## G-protein coupled receptor 176 (GPR176) in Homo sapiens [Q14439]

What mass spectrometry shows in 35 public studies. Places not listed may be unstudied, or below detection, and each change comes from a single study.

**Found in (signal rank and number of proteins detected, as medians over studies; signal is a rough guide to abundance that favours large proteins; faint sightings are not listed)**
• skin fibroblasts — #2400 of 5700 (3 studies, 1600 to 4900)
• IMR-90 cells — #2900 of 7500 (1 study)
• MRC-5 cells (Homo sapiens with Simian adenovirus Y25 with Severe acute respiratory syndrome coronavirus 2) — #3000 of 5900 (1 study)
• MRC-5 cells — #3000 of 5900 (1 study)
• HFFF-TERT fibroblasts — #3500 of 7000 (1 study)
• TIG-3 cells — #3500 of 6700 (1 study)
• dermal fibroblasts — #3600 of 6400 (3 studies, 2800 to 4000)
• hepatic stellate cells — #3600 of 6400 (1 study)
• HFFF-TERT fibroblasts (Homo sapiens with Vaccinia virus) — #4200 of 7200 (1 study)
• fibroblasts (Homo sapiens with Murine respirovirus) — #4700 of 7300 (1 study)
• fibroblasts — #4700 of 7300 (3 studies, 2500 to 5300)
• HFFF-TERT fibroblasts (Homo sapiens with human cytomegalovirus) — #5100 of 7300 (1 study)

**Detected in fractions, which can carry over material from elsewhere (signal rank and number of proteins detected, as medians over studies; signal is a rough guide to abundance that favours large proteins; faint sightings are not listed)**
• HFFF-TERT fibroblasts, cell surface — #210 of 1900 (2 studies, 180 to 230)
• pancreatic stellate cells, cell surface — #300 of 1800 (1 study)
• ARPE-19 cells, extracellular vesicles — #510 of 1700 (1 study)
• MRC-5 cells, membranes — #780 of 2800 (1 study)
• myoblasts, membranes — #840 of 3000 (1 study)
• IMR-90 cells, insoluble fraction — #1500 of 7300 (1 study)

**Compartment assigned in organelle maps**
• plasma membrane — HFFF2 cells, fibroblasts

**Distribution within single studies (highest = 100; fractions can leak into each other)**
• SEM cells cell surface 100, SUP-B15 cells cell surface 25
• MHH-CALL-3 cells 100, SUP-B15 cells 92, COG-LL-319h cells 89, Kasumi-2 cells 81, down to MOLT-17 cells 6
• fractions of trophectoderm stem cells: extracellular vesicles 100

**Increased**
• MG132 (from 2 h after infection) vs no MG132, in vaccinia virus infection at 12 h — human HFFF-TERT fibroblasts — 1.4x (n=3)
• NCGC-6782 (1 µM, 24 h) vs DMSO — human HT-1080 cells — 1.9x (n=4)

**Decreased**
• ITM2B knockdown vs control — migrasomes purified from human 786-O renal carcinoma cells — 1.6x (n=3)
• adipogenic differentiation (14 days) vs undifferentiated — human bone marrow-derived mesenchymal stromal cells expanded in culture — 2.6x (n=5)
• rosiglitazone vs solvent control — adipocytes differentiated in culture from stromal vascular fraction cells of human subcutaneous adipose tissue — 1.6x (n=7)
• HCMV infection (72 h) vs mock, in wild-type cells — human HFF-1 foreskin fibroblasts — 1.8x (n=4)
• HCMV infection (48 h) vs mock, in ZAP knockout cells — human HFF-1 foreskin fibroblasts — 1.7x (n=4)
• HCMV infection (72 h) vs mock, in ZAP knockout cells — human HFF-1 foreskin fibroblasts — 2.2x (n=4)
• vaccinia virus infection (18 h) vs mock — human HFFF-TERT fibroblasts, cell-surface glycoprotein enrichment — 1.5x (n=2)
• replicative senescent vs proliferative — NP-40-insoluble fraction of human IMR90 lung fibroblasts — 1.8x (n=4)
• replicative senescent vs proliferative, both ATP-supplemented — NP-40-insoluble fraction of human IMR90 lung fibroblasts — 1.9x (n=4)
• replicative senescent vs proliferative — total lysate of human IMR90 lung fibroblasts — 1.5x (n=4)
• serum starvation (0.01% FBS, 1 day) vs complete medium — proliferative early-passage human IMR90 lung fibroblasts — 1.9x (n=3)
• iPSC 201B7 vs parental dermal fibroblasts — human induced pluripotent stem cells 201B7 vs human dermal fibroblasts HDF1388 in culture — 9.2x (n=3)
• differentiation day 2 (48 h) vs proliferating myoblasts (day -1) — immortalized human KM155C25 skeletal muscle satellite cells — 1.6x (n=3)
• differentiation day 3 (72 h) vs proliferating myoblasts (day -1) — immortalized human KM155C25 skeletal muscle satellite cells — 1.8x (n=3)
• differentiation day 4 (96 h) vs proliferating myoblasts (day -1) — immortalized human KM155C25 skeletal muscle satellite cells — 1.9x (n=3)

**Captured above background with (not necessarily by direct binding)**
• mycBirA*-Rab11a vs mycBirA* alone — streptavidin pull-downs from human A2780 ovarian cancer cells expressing mycBirA* — quantified only in Rab11a (n=4)
• mycBirA*-Rab25 vs mycBirA* alone — streptavidin pull-downs from human A2780 ovarian cancer cells expressing mycBirA* — quantified only in Rab25 (n=4)
• TYK2-TurboID vs TurboID-GFP-NES, no IFN-α2 — streptavidin pull-downs of biotinylated proteins from human MRC-5/hTERT lung fibroblasts expressing TurboID fusions — 8.9x (n=3)
• TYK2-TurboID vs TurboID-GFP-NES, both with IFN-α2 for 20 min — streptavidin pull-downs of biotinylated proteins from human MRC-5/hTERT lung fibroblasts expressing TurboID fusions — 7.9x (n=3)
• TYK2-TurboID vs TurboID-GFP-NES, both with IFN-α2 for 120 min — streptavidin pull-downs of biotinylated proteins from human MRC-5/hTERT lung fibroblasts expressing TurboID fusions — 7.9x (n=3)

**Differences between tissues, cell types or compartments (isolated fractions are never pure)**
• hepatic stellate cells vs hepatocytes — Homo sapiens — quantified only in Stellate cells (n=3)
• extracellular vesicles vs whole cell lysate — Homo sapiens trophectoderm stem cells — quantified only in EVs (n=6)

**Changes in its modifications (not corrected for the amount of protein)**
• S352 phosphorylation (Q14439): DYRK1B-SFB overexpression (doxycycline, 36 h) vs DYRK1B control line — human RPE1 epithelial cells — 2.3x higher (n=2)
• S352 phosphorylation (Q14439): DYRK1A(WT)-SFB overexpression vs parental — human RPE-1 retinal pigment epithelial cells — 1.8x higher (n=4)
• S352 phosphorylation (Q14439): kinase-dead DYRK1A(K188R)-SFB vs wild-type DYRK1A-SFB overexpression — human RPE-1 retinal pigment epithelial cells — 1.4x lower (n=4)
• S358 phosphorylation (Q14439): DYRK1B-SFB overexpression (doxycycline, 36 h) vs DYRK1B control line — human RPE1 epithelial cells — 1.9x higher (n=2)
• S358 phosphorylation (Q14439): DYRK1A(WT)-SFB overexpression vs parental — human RPE-1 retinal pigment epithelial cells — 1.8x higher (n=4)
• S358 phosphorylation (Q14439): kinase-dead DYRK1A(K188R)-SFB vs wild-type DYRK1A-SFB overexpression — human RPE-1 retinal pigment epithelial cells — 1.7x lower (n=4)
• S362 phosphorylation (Q14439): 10% serum (10 min) vs untreated — human cardiac myocytes (HCM) in culture — 1.7x lower (n=4)
• S362 phosphorylation (Q14439): DYRK1B-SFB overexpression (doxycycline, 36 h) vs DYRK1B control line — human RPE1 epithelial cells — 3.6x higher (n=2)
• S362 phosphorylation (Q14439): DYRK1A(WT)-SFB overexpression vs parental — human RPE-1 retinal pigment epithelial cells — 1.5x higher (n=4)
• S362 phosphorylation (Q14439): kinase-dead DYRK1A(K188R)-SFB vs wild-type DYRK1A-SFB overexpression — human RPE-1 retinal pigment epithelial cells — 1.4x lower (n=4)